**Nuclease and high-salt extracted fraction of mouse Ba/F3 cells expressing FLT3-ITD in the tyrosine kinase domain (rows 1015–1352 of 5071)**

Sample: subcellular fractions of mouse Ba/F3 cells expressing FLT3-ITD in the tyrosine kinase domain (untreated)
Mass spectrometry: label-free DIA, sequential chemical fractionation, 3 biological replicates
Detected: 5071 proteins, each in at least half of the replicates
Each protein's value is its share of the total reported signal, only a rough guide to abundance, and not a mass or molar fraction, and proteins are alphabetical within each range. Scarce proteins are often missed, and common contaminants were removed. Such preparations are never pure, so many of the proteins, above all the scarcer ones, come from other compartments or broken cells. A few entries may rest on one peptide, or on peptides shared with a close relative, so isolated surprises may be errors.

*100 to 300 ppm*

| gene | protein name |
| --- | --- |
| Aaas | Aladin |
| Aatf | Protein AATF |
| Abce1 | ATP-binding cassette sub-family E member 1 |
| Abhd12 | Lysophosphatidylserine lipase ABHD12 |
| Acad11 | Acyl-CoA dehydrogenase family member 11 |
| Acadsb | Short/branched chain specific acyl-CoA dehydrogenase, mitochondrial |
| Add3 | Gamma-adducin |
| Adgrg1 | Adhesion G-protein coupled receptor G1 |
| Adnp | Activity-dependent neuroprotector homeobox protein |
| Ahctf1 | Protein ELYS |
| Akap1 | A-kinase anchor protein 1, mitochondrial |
| Anp32a | Acidic leucine-rich nuclear phosphoprotein 32 family member A |
| Arid2 | AT-rich interactive domain-containing protein 2 |
| Atad2b |  |
| Atp1a1 | Sodium/potassium-transporting ATPase subunit alpha-1 |
| Atp1b3 | Sodium/potassium-transporting ATPase subunit beta-3 |
| Atxn2l | Ataxin-2-like protein |
| Auh | Methylglutaconyl-CoA hydratase, mitochondrial |
| Bnip3 | BCL2/adenovirus E1B 19 kDa protein-interacting protein 3 |
| Brd8 | Bromodomain-containing protein 8 |
| Bud31 | Protein BUD31 homolog |
| Cand1 | Cullin-associated NEDD8-dissociated protein 1 |
| Cbx4 | E3 SUMO-protein ligase CBX4 |
| Cd44 | CD44 antigen |
| Cdc73 | Parafibromin |
| Chaf1a | Chromatin assembly factor 1 subunit A |
| Chaf1b | Chromatin assembly factor 1 subunit B |
| Ckap5 | Cytoskeleton-associated protein 5 |
| Clptm1l | Lipid scramblase CLPTM1L |
| Clta | Clathrin light chain A |
| Coro1c | Coronin-1C |
| Ctr9 | RNA polymerase-associated protein CTR9 homolog |
| Dars |  |
| Dars2 | Aspartate--tRNA ligase, mitochondrial |
| Dbt | Lipoamide acyltransferase component of branched-chain alpha-keto acid dehydrogenase complex, mitochondrial |
| Dctn2 | Dynactin subunit 2 |
| Ddx51 | ATP-dependent RNA helicase DDX51 |
| Derl1 | Derlin-1 |
| Dhodh | Dihydroorotate dehydrogenase (quinone), mitochondrial |
| Dhrs7b | Dehydrogenase/reductase SDR family member 7B |
| Dhx16 |  |
| Dido1 | Death-inducer obliterator 1 |
| Dnajc11 | DnaJ homolog subfamily C member 11 |
| Dnttip2 | Deoxynucleotidyltransferase terminal-interacting protein 2 |
| Edc4 | Enhancer of mRNA-decapping protein 4 |
| Eif3b | Eukaryotic translation initiation factor 3 subunit B |
| Eif3d | Eukaryotic translation initiation factor 3 subunit D |
| Eif3m | Eukaryotic translation initiation factor 3 subunit M |
| Ep400 | E1A-binding protein p400 |
| Ezr | Ezrin |
| Fam210a | Protein FAM210A |
| Far2 | Fatty acyl-CoA reductase 2 |
| Fh | Fumarate hydratase, mitochondrial |
| Ggh | Gamma-glutamyl hydrolase |
| Glg1 | Golgi apparatus protein 1 |
| Gnai2 | Guanine nucleotide-binding protein G(i) subunit alpha-2 |
| Gnl2 | Nucleolar GTP-binding protein 2 |
| Gpaa1 | GPI-anchor transamidase component GPAA1 |
| Gtf2i | General transcription factor II-I |
| Hemgn | Hemogen |
| Hexa | Beta-hexosaminidase subunit alpha |
| Ints10 | Integrator complex subunit 10 |
| IntS13 | Integrator complex subunit 13 |
| Itpr1 | Inositol 1,4,5-trisphosphate-gated calcium channel ITPR1 |
| Iws1 | Protein IWS1 homolog |
| Kdm2a | Lysine-specific demethylase 2A |
| Larp1 | La-related protein 1 |
| Lonp1 | Lon protease homolog, mitochondrial |
| Lrpprc | Leucine-rich PPR motif-containing protein, mitochondrial |
| Lta4h | Leukotriene A-4 hydrolase |
| Macrod1 | ADP-ribose glycohydrolase MACROD1 |
| Mccc2 | Methylcrotonoyl-CoA carboxylase beta chain, mitochondrial |
| Me2 | NAD-dependent malic enzyme, mitochondrial |
| Mecp2 | Methyl-CpG-binding protein 2 |
| Mga | MAX gene-associated protein |
| Mrps2 | Small ribosomal subunit protein uS2m |
| Mrps27 | Small ribosomal subunit protein mS27 |
| Mxi1 | Max-interacting protein 1 |
| Myo1g | Unconventional myosin-Ig |
| Nacc1 | Nucleus accumbens-associated protein 1 |
| Ncln | BOS complex subunit NCLN |
| Ndc1 | Nucleoporin NDC1 |
| Ndufc2 | NADH dehydrogenase [ubiquinone] 1 subunit C2 |
| Ndufs6 | NADH dehydrogenase [ubiquinone] iron-sulfur protein 6, mitochondrial |
| Ndufs7 | NADH dehydrogenase [ubiquinone] iron-sulfur protein 7, mitochondrial |
| Nfyb | Nuclear transcription factor Y subunit beta |
| Ngp | Neutrophilic granule protein |
| Nol10 | Nucleolar protein 10 |
| Nop14 | Nucleolar protein 14 |
| Nsd2 | Histone-lysine N-methyltransferase NSD2 |
| Nup133 | Nuclear pore complex protein Nup133 |
| Nup160 | Nuclear pore complex protein Nup160 |
| Nup37 | Nucleoporin Nup37 |
| Orc3 | Origin recognition complex subunit 3 |
| Orc4 | Origin recognition complex subunit 4 |
| Orc5 | Origin recognition complex subunit 5 |
| Oxct1 | Succinyl-CoA:3-ketoacid coenzyme A transferase 1, mitochondrial |
| Pabpn1 | Polyadenylate-binding protein 2 |
| Pak1ip1 | p21-activated protein kinase-interacting protein 1 |
| Pmpcb | Mitochondrial-processing peptidase subunit beta |
| Pnkp | Bifunctional polynucleotide phosphatase/kinase |
| Poglut1 | Protein O-glucosyltransferase 1 |
| Ppie | Peptidyl-prolyl cis-trans isomerase E |
| Ppp1cb | Serine/threonine-protein phosphatase PP1-beta catalytic subunit |
| Ptpmt1 | Phosphatidylglycerophosphatase and protein-tyrosine phosphatase 1 |
| Rab10 | Ras-related protein Rab-10 |
| Rab21 | Ras-related protein Rab-21 |
| Ralb | Ras-related protein Ral-B |
| Rbm19 | Probable RNA-binding protein 19 |
| Rbm8a | RNA-binding protein 8A |
| Rbmx2 | RNA-binding motif protein, X-linked 2 |
| Rcor1 | REST corepressor 1 |
| Rdx | Radixin |
| Rexo4 | RNA exonuclease 4 |
| Rpa1 | Replication protein A 70 kDa DNA-binding subunit |
| Rpp30 | Ribonuclease P protein subunit p30 |
| Rrp36 | Ribosomal RNA processing protein 36 homolog |
| Rsf1 |  |
| Sccpdh | Saccharopine dehydrogenase-like oxidoreductase |
| Scfd1 | Sec1 family domain-containing protein 1 |
| Set | Protein SET |
| Slc3a2 | Amino acid transporter heavy chain SLC3A2 |
| Smc4 | Structural maintenance of chromosomes protein 4 |
| Spdl1 | Protein Spindly |
| Spout1 | 28S rRNA (uridine-N(3))-methyltransferase |
| Srpra | Signal recognition particle receptor subunit alpha |
| Ssbp1 | Single-stranded DNA-binding protein, mitochondrial |
| Stoml2 | Stomatin-like protein 2, mitochondrial |
| Taf4 |  |
| Tfip11 | Tuftelin-interacting protein 11 |
| Thoc6 | THO complex subunit 6 homolog |
| Thoc7 | THO complex subunit 7 homolog |
| Tmed7 |  |
| Tmem109 | Voltage-gated monoatomic cation channel TMEM109 |
| Tmx1 | Thioredoxin-related transmembrane protein 1 |
| Tpm3 | Tropomyosin alpha-3 chain |
| Tuba4a | Tubulin alpha-4A chain |
| Ube2j2 | Ubiquitin-conjugating enzyme E2 J2 |
| Ufl1 | E3 UFM1-protein ligase 1 |
| Usp7 | Ubiquitin carboxyl-terminal hydrolase 7 |
| Utp14a | U3 small nucleolar RNA-associated protein 14 homolog A |
| Vars |  |
| Virma | Protein virilizer homolog |
| Vrk3 | Serine/threonine-protein kinase VRK3 |
| Wdr43 | WD repeat-containing protein 43 |
| Ywhaz | 14-3-3 protein zeta/delta |
| Yy1 | Transcriptional repressor protein YY1 |
| Zc3h13 | Zinc finger CCCH domain-containing protein 13 |
| Zc3h18 | Zinc finger CCCH domain-containing protein 18 |
| Zfpl1 | Zinc finger protein-like 1 |
| Znf22 | Zinc finger protein 22 |
| Znf280c | Zinc finger protein 280C |

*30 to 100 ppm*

| gene | name |
| --- | --- |
| 1190007I07Rik |  |
| Acad9 | Complex I assembly factor ACAD9, mitochondrial |
| Acot7 | Cytosolic acyl coenzyme A thioester hydrolase |
| Acox1 | Peroxisomal acyl-coenzyme A oxidase 1 |
| Acta1 | Actin, alpha skeletal muscle |
| Actn4 | Alpha-actinin-4 |
| Ak3 | GTP:AMP phosphotransferase AK3, mitochondrial |
| Aldh3a2 | Aldehyde dehydrogenase family 3 member A2 |
| Arcn1 | Coatomer subunit delta |
| Arhgef12 | Rho guanine nucleotide exchange factor 12 |
| Arpc5l | Actin-related protein 2/3 complex subunit 5-like protein |
| Atl3 | Atlastin-3 |
| B2m | Beta-2-microglobulin |
| B4galnt1 | Beta-1,4 N-acetylgalactosaminyltransferase 1 |
| Bak1 | Bcl-2 homologous antagonist/killer |
| Bcap29 | B-cell receptor-associated protein 29 |
| Bcap31 | B-cell receptor-associated protein 31 |
| Bms1 |  |
| Brd7 | Bromodomain-containing protein 7 |
| Brms1 | Breast cancer metastasis-suppressor 1 homolog |
| Ccsmst1 |  |
| Cct7 | T-complex protein 1 subunit eta |
| Cd3eap |  |
| Cdk12 | Cyclin-dependent kinase 12 |
| Cdk9 | Cyclin-dependent kinase 9 |
| Cggbp1 | CGG triplet repeat-binding protein 1 |
| Champ1 | Chromosome alignment-maintaining phosphoprotein 1 |
| Chchd3 | MICOS complex subunit Mic19 |
| Ciao3 | Cytosolic iron-sulfur assembly component 3 |
| Cisd1 | CDGSH iron-sulfur domain-containing protein 1 |
| Clint1 | Clathrin interactor 1 |
| Clpp | ATP-dependent Clp protease proteolytic subunit, mitochondrial |
| Clybl | Citramalyl-CoA lyase, mitochondrial |
| Copb1 | Coatomer subunit beta |
| Cope | Coatomer subunit epsilon |
| Csnk1a1 | Casein kinase I isoform alpha |
| Cwc15 | Spliceosome-associated protein CWC15 homolog |
| Cwc25 | Pre-mRNA-splicing factor CWC25 homolog |
| Cyp11a1 | Cholesterol side-chain cleavage enzyme, mitochondrial |
| Dcakd | Dephospho-CoA kinase domain-containing protein |
| Ddx41 | Probable ATP-dependent RNA helicase DDX41 |
| Dhx38 |  |
| Dnaja2 | DnaJ homolog subfamily A member 2 |
| Dnajc10 | DnaJ homolog subfamily C member 10 |
| Dock2 | Dedicator of cytokinesis protein 2 |
| Dpy30 | Protein dpy-30 homolog |
| Dr1 | Protein Dr1 |
| Edf1 | Endothelial differentiation-related factor 1 |
| Ehd4 | EH domain-containing protein 4 |
| Eif2a | Eukaryotic translation initiation factor 2A |
| Eif3e | Eukaryotic translation initiation factor 3 subunit E |
| Eif3i | Eukaryotic translation initiation factor 3 subunit I |
| Eif3k | Eukaryotic translation initiation factor 3 subunit K |
| Eif4h | Eukaryotic translation initiation factor 4H |
| Emc6 | ER membrane protein complex subunit 6 |
| Emd | Emerin |
| Ercc2 | General transcription and DNA repair factor IIH helicase subunit XPD |
| Etf1 | Eukaryotic peptide chain release factor subunit 1 |
| Etfa | Electron transfer flavoprotein subunit alpha, mitochondrial |
| Etfb | Electron transfer flavoprotein subunit beta |
| Exosc10 | Exosome complex component 10 |
| Exosc2 | Exosome complex component RRP4 |
| Fam98a | Protein FAM98A |
| Fam98b | Protein FAM98B |
| Fkbp2 | Peptidyl-prolyl cis-trans isomerase FKBP2 |
| Fundc2 | FUN14 domain-containing protein 2 |
| G3bp2 | Ras GTPase-activating protein-binding protein 2 |
| Gm49416 | Predicted gene, 49416 |
| Golgb1 |  |
| Golm1 | Golgi membrane protein 1 |
| Gtf2h4 | General transcription factor IIH subunit 4 |
| Gtf3c1 | General transcription factor 3C polypeptide 1 |
| Hdgf | Hepatoma-derived growth factor |
| Imp4 | U3 small nucleolar ribonucleoprotein protein IMP4 |
| Impdh2 | Inosine-5'-monophosphate dehydrogenase 2 |
| Ints6 | Integrator complex subunit 6 |
| Ints8 | Integrator complex subunit 8 |
| Ints9 | Integrator complex subunit 9 |
| Isg20l2 | Interferon-stimulated 20 kDa exonuclease-like 2 |
| Itpr2 | Inositol 1,4,5-trisphosphate-gated calcium channel ITPR2 |
| Junb | Transcription factor JunB |
| Kdm2b | Lysine-specific demethylase 2B |
| Kiaa2013 | Uncharacterized protein KIAA2013 |
| Kif20a | Kinesin-like protein KIF20A |
| Kri1 | Protein KRI1 homolog |
| Larp4 | La-related protein 4 |
| Larp7 | La-related protein 7 |
| Lcp1 | Plastin-2 |
| Ldha | L-lactate dehydrogenase A chain |
| Leo1 | RNA polymerase-associated protein LEO1 |
| Lpcat4 | Lysophospholipid acyltransferase LPCAT4 |
| Mad2l1 | Mitotic spindle assembly checkpoint protein MAD2A |
| Man2a2 | Alpha-mannosidase 2x |
| Max | Protein max |
| Maz | Myc-associated zinc finger protein |
| Mcat | Malonyl-CoA-acyl carrier protein transacylase, mitochondrial |
| Mgst2 | Microsomal glutathione S-transferase 2 |
| Mmgt1 | ER membrane protein complex subunit 5 |
| Morf4l1 | Mortality factor 4-like protein 1 |
| Mrpl11 | Large ribosomal subunit protein uL11m |
| Mrps23 | Small ribosomal subunit protein mS23 |
| Msl1 | Male-specific lethal 1 homolog |
| Msn | Moesin |
| Mtch1 | Mitochondrial carrier homolog 1 |
| Mtf2 | Metal-response element-binding transcription factor 2 |
| Nap1l1 | Nucleosome assembly protein 1-like 1 |
| Ncapd2 | Condensin complex subunit 1 |
| Ndufa7 | NADH dehydrogenase [ubiquinone] 1 alpha subcomplex subunit 7 |
| Ndufa9 | NADH dehydrogenase [ubiquinone] 1 alpha subcomplex subunit 9, mitochondrial |
| Ndufb6 | NADH dehydrogenase [ubiquinone] 1 beta subcomplex subunit 6 |
| Ndufs4 | NADH dehydrogenase [ubiquinone] iron-sulfur protein 4, mitochondrial |
| Ndufs5 | NADH dehydrogenase [ubiquinone] iron-sulfur protein 5 |
| Nelfa | Negative elongation factor A |
| Nfil3 | Nuclear factor interleukin-3-regulated protein |
| Nipbl | Nipped-B-like protein |
| Nipsnap1 | Protein NipSnap homolog 1 |
| Nmt1 | Glycylpeptide N-tetradecanoyltransferase 1 |
| Nol7 | U3 small nucleolar RNA-associated protein NOL7 |
| Nrm | Nurim |
| Ntpcr | Cancer-related nucleoside-triphosphatase homolog |
| Nup43 | Nucleoporin Nup43 |
| Ociad1 | OCIA domain-containing protein 1 |
| Opa1 | Dynamin-like GTPase OPA1, mitochondrial |
| Os9 | Protein OS-9 |
| Oxa1l | Mitochondrial inner membrane protein OXA1L |
| P4ha1 | Prolyl 4-hydroxylase subunit alpha-1 |
| Pafah1b1 | Platelet-activating factor acetylhydrolase IB subunit beta |
| Paxbp1 | PAX3- and PAX7-binding protein 1 |
| Pdzd8 | PDZ domain-containing protein 8 |
| Pex14 | Peroxisomal membrane protein PEX14 |
| Pfkp | ATP-dependent 6-phosphofructokinase, platelet type |
| Pgam5 | Serine/threonine-protein phosphatase PGAM5, mitochondrial |
| Phf6 | PHD finger protein 6 |
| Pigt | GPI-anchor transamidase component PIGT |
| Pml | Protein PML |
| Poldip2 | Polymerase delta-interacting protein 2 |
| Prodh | Proline dehydrogenase 1, mitochondrial |
| Prrc2c | Protein PRRC2C |
| Rad50 | DNA repair protein RAD50 |
| Rasl10b | Ras-like protein family member 10B |
| Rhbdd1 | Rhomboid-related protein 4 |
| Rhox5 | Homeobox protein Rhox5 |
| Scd2 | Stearoyl-CoA desaturase 2 |
| Sdhb | Succinate dehydrogenase [ubiquinone] iron-sulfur subunit, mitochondrial |
| Sdhc | Succinate dehydrogenase cytochrome b560 subunit, mitochondrial |
| Sel1l | Protein sel-1 homolog 1 |
| Sf3b5 | Splicing factor 3B subunit 5 |
| Sipa1l1 | Signal-induced proliferation-associated 1-like protein 1 |
| Slc2a3 | Solute carrier family 2, facilitated glucose transporter member 3 |
| Slu7 | Pre-mRNA-splicing factor SLU7 |
| Smarca2 | SWI/SNF-related matrix-associated actin-dependent regulator of chromatin subfamily A member 2 |
| Smc6 | Structural maintenance of chromosomes protein 6 |
| Smdt1 | Essential MCU regulator, mitochondrial |
| Smim15 | Small integral membrane protein 15 |
| Snip1 | Smad nuclear-interacting protein 1 |
| Sptlc1 | Serine palmitoyltransferase 1 |
| Srfbp1 | Serum response factor-binding protein 1 |
| Strap | Serine-threonine kinase receptor-associated protein |
| Suds3 | Sin3 histone deacetylase corepressor complex component SDS3 |
| Svil | Supervillin |
| Syne3 | Nesprin-3 |
| Taf5 | Transcription initiation factor TFIID subunit 5 |
| Taf9 | Transcription initiation factor TFIID subunit 9 |
| Tars2 | Threonine--tRNA ligase, mitochondrial |
| Terf2ip | Telomeric repeat-binding factor 2-interacting protein 1 |
| Timm13 | Mitochondrial import inner membrane translocase subunit Tim13 |
| Timm29 | Mitochondrial import inner membrane translocase subunit Tim29 |
| Tmem97 | Sigma intracellular receptor 2 |
| Tomm40 | Mitochondrial import receptor subunit TOM40 homolog |
| Tp53bp1 | TP53-binding protein 1 |
| Trmt10c | tRNA methyltransferase 10 homolog C |
| Trrap | Transformation/transcription domain-associated protein |
| Ubr4 | E3 ubiquitin-protein ligase UBR4 |
| Ubxn4 | UBX domain-containing protein 4 |
| Ufm1 | Ubiquitin-fold modifier 1 |
| Upf1 | Regulator of nonsense transcripts 1 |
| Uqcr10 | Cytochrome b-c1 complex subunit 9 |
| Urb2 |  |
| Uxs1 | UDP-glucuronic acid decarboxylase 1 |
| Wdr1 | WD repeat-containing protein 1 |
| Wiz | Protein Wiz |
| Xpo1 | Exportin-1 |
| Zc3h14 | Zinc finger CCCH domain-containing protein 14 |
| Zc3h4 | Zinc finger CCCH domain-containing protein 4 |
| Zc3hav1 | Zinc finger CCCH-type antiviral protein 1 |
| Zfp384 |  |